# Androgen receptor ChIP-SICAP versus IgG control in human VCaP prostate cancer cells

VCaP cells come from a castration-resistant prostate cancer and express the androgen receptor (AR), a hormone-activated transcription factor, together with its ligand-independent variant AR-V7. In ChIP-SICAP, chromatin is immunoprecipitated with an antibody, and the DNA ends are then biotinylated and captured on streptavidin. This recovers proteins bound to the same DNA fragments as the bait. Chromatin from SILAC-labelled cells given ethanol or the synthetic androgen R1881 for one hour was pooled and pulled down either with an anti-AR antibody or with a non-specific IgG control.

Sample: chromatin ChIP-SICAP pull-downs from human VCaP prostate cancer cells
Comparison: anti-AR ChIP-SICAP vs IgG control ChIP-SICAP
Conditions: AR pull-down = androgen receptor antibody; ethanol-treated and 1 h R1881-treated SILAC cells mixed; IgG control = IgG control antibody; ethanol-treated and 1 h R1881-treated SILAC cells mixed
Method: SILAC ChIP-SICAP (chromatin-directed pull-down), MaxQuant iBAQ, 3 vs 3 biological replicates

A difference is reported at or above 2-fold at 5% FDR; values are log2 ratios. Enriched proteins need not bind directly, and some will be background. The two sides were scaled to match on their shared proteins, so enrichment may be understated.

Of 47 proteins compared, 1 was enriched.

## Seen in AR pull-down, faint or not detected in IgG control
AR; 3/3 replicates

The androgen receptor itself stands out: it was detected only in the AR pull-downs and not in the IgG controls. Because SICAP captures any protein on the recovered DNA fragments, the IgG control brings down much of the same background chromatin. Most other chromatin proteins therefore do not separate from the control in this comparison, and AR partners that depend on the hormone are better judged from the R1881-versus-ethanol ratio within the AR pull-down.